**At4g21660 Spliceosome associated protein-like in Arabidopsis thaliana**

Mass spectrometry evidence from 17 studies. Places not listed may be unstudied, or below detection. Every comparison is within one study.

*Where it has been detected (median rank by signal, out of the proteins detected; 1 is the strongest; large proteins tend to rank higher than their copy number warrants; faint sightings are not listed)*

* embryo [no. 440 of 1900 (1 study)]
* mature pollen [no. 1200 of 3700 (1 study)]
* whole plant [no. 2500 of 6500 (3 studies, 1700 to 3300)]
* seedling [no. 2700 of 6100 (4 studies, 2100 to 3800)]
* seed [no. 4000 of 7800 (1 study)]
* root [no. 3900 of 7100 (2 studies, 3600 to 4200)]

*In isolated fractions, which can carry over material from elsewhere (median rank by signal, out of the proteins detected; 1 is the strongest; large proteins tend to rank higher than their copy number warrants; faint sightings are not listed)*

* cell suspension culture, soluble fraction [no. 1100 of 6000 (1 study)]

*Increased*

* 24 h white light vs 0 h (etiolated) [whole seedlings of Arabidopsis thaliana Col-0 grown 3 days in the dark]: 4.1-fold (n=3)
* 72 h white light vs 0 h (etiolated) [whole seedlings of Arabidopsis thaliana Col-0 grown 3 days in the dark]: 4.4-fold (n=3)
* 96 h white light vs 0 h (etiolated) [whole seedlings of Arabidopsis thaliana Col-0 grown 3 days in the dark]: 3.9-fold (n=3)

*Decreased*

* carbon starvation vs control with carbon [Arabidopsis thaliana Col-0 plants]: 4.4-fold (n=4)
* carbon starvation vs control with carbon, in atg5 knockout [Arabidopsis thaliana plants]: quantified only in atg5 control (n=4)
* nitrogen starvation vs control with nitrogen, in atg5 knockout [Arabidopsis thaliana plants]: 2-fold (n=4)
* carbon starvation vs control with carbon, in atg8 nine-gene mutant [Arabidopsis thaliana plants]: quantified only in atg8 control (n=4)
* nitrogen starvation vs control with nitrogen, in atg8 nine-gene mutant [Arabidopsis thaliana plants]: 1.9-fold (n=4)

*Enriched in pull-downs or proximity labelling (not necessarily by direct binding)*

* MKK2-TurboID pull-down vs TurboID alone [streptavidin-enriched biotinylated proteins from aerial parts of estradiol-induced transgenic Arabidopsis thaliana plants]: quantified only in MKK2-TurboID (n=3)
* AtGRP7 RNA-bait pull-down vs empty beads [pull-downs with beads from nucleoplasmic protein extract of Arabidopsis thaliana]: 3-fold (n=4)
* GBPL3-TurboID-3HA pull-down vs wild-type control pull-down [streptavidin pull-downs from biotin-treated 7-day-old Arabidopsis thaliana seedlings]: 3.1-fold (n=2)